Title: uxaA (D-galactate dehydratase/Altronate hydrolase) in Clostridioides difficile

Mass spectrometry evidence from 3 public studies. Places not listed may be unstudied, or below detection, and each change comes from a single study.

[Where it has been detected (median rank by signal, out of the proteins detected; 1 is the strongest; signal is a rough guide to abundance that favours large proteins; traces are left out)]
cultured cells [no. 430 of 1100 (1 study)]
cultured cells (Clostridioides difficile with Agathobacter rectalis) [no. 1000 of 1700 (1 study)]

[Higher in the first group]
Clostridioides difficile 630 grown anaerobically in mGAM medium | co-culture with Agathobacter rectalis vs mono-culture | 1.5-fold (n=4)

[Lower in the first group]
spores of Clostridioides difficile 630 vs vegetative cells of Clostridioides difficile 630 grown in culture | spores vs vegetative cells | 24-fold (n=3)